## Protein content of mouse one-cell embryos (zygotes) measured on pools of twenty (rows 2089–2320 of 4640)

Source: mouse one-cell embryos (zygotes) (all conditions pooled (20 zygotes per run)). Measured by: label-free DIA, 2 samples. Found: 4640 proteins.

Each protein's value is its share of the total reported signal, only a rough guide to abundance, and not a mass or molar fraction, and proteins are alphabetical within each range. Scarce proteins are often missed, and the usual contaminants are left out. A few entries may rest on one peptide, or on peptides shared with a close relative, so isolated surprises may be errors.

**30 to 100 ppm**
Abcb9; Abhd10; Abl2; Acss2; Adh1; Alb; Aldh3a2; Alkbh5; Appl1; Arfgef1; Atg7; Atp1b3; Atp5me; Atp6ap1; Atp8a1; Avl9; Bmp15; Brap; Btrc; Bub1; Capns1; Carhsp1; Carmil1; Cbx1; Ccdc124; Ccdc69; Ccdc9; Ccs; Cd55; Cdc37l1.
Cdk5rap3; Cert1; Chmp1b1; Chmp7; Clns1a; Clpp; Cmtr1; Cog4; Cog6; Cog7; Commd2; Cox6b1; Cstf1; Ctnnd1; Cyb5a; Cyb5b; Dab2; Dazap1; Dctn2; Dctn4; Ddhd1; Ddx39b; Dennd4c; Dera; Diablo; Dip2b; Dlgap4; Dnajb1; Dnal4; Dop1a.
Drg1; Dusp14; Dym; E2f5; Eif3j1; Elavl1; Elp3; Emc2; Ergic3; Etfdh; Exosc9; Fam162a; Fars2; Fbxo22; Fbxo45; Flna; Fut8; Gch1; Gcn1; Glo1; Gmfb; Gng12; Golga4; Gpat2; Gsdma; Gstk1; H1-1; Hccs; Helq; Herc4.
Hmox2; Hsd17b7; Hsf2bp; Hspa1b; Ifrd1; Ilf2; Inppl1; Iqsec1; Jpt2; Kiaa2013; Klhl12; Kyat3; Lamtor1; Laptm4b; Larp4; Lnpk; Lrrfip2; Lsm4; Lyrm4; Maea; Magt1; Map4k5; Map7; Mccc1; Mcts1; Mesd; Mest; Mfsd1; Mfsd10; Mink1.
Mllt10; Mtcl2; Mtpap; Mtr; Myef2; Ndfip1; Ndufa8; Ndufb10; Nelfa; Nf2; Nrbf2; Nucb1; Nudcd1; Nudcd2; Nudt7; Nufip2; Nup43; Oga; Ogfod3; Paqr6; Pard3; Pdlim7; Pepd; Pex3; Pgam1; Phf5a; Phip; Pigk; Pigu; Pitpna.
Pitpnb; Pkp1; Pla2g15; Plg; Poldip2; Polr2a; Ppp1cb; Ppp2r2a; Ppt2; Pqbp1; Prkd1; Pstpip1; Ptma; Q3UE31 (Uncharacterized protein KIAA0930 homolog); Q91V76 (Ester hydrolase C11orf54 homolog); Rab23; Rab35; Rabac1; Rapgef5; Rbbp5; Rbm12; Rbm25; Rbm26; Rbm8a; Rdh12; Rfc2; Rfc3; Rfc5; Rhbdf2; Rheb.
Rida; Rimkla; Rmdn1; Rps10; Rwdd1; Saraf; Scp2; Sdhd; Setdb1; Sh3glb1; Siah1a; Slain1; Slc16a1; Slc25a11; Slc25a46; Slc27a1; Slc6a9; Slk; Smap2; Smc3; Smchd1; Snrpb2; Snupn; Sptan1; Srp68; Ssbp1; Stk38l; Tdp1; Tdp2; Tex264.
Tmem169; Tmem258; Tra2b; Trappc1; Trappc11; Trappc6b; Trmt1; Trmt11; Ttc27; Twf2; Ubash3b; Ube2t; Ubl5; Upf2; Usp30; Vma22; Vps11; Vtn; Wdr33; Wdtc1; Zc3h12c; Zranb2.